Soyaspongenol C

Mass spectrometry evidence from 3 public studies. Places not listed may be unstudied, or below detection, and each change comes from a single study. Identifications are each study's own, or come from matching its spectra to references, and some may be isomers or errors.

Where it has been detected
feces (Acinonyx jubatus)	1 study
silage (Medicago sativa)	1 study
tofu (food metagenome)	1 study